# nusG – Transcription termination/antitermination protein NusG in Mycobacterium tuberculosis

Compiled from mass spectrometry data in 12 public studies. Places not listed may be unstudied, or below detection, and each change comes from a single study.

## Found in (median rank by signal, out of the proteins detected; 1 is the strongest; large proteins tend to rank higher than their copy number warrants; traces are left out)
* cultured cells | rank 190 of 2000 (11 studies, middle half 130 to 250)

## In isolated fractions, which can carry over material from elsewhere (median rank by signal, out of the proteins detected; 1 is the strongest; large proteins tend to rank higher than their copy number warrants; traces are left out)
* cultured cells, culture medium | rank 120 of 760 (2 studies, 110 to 140)

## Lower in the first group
* culture filtrate of Mycobacterium tuberculosis clinical isolate S169 cultures | acid stress pH 4.5 vs pH 6.5 | 2-fold (n=3)